# Oryza sativa ndhJ – NAD(P)H-quinone oxidoreductase subunit J, chloroplastic

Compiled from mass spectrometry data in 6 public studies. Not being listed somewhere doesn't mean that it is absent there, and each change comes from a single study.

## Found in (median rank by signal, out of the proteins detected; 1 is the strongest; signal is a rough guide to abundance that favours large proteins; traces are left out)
- leaf	rank 1300 of 6800 (4 studies, 310 to 2000)
- seedling	rank 2300 of 4200 (1 study)
- shoot	rank 2400 of 4300 (1 study)
- shoot (Oryza sativa with Rhizoctonia solani)	rank 2500 of 4300 (1 study)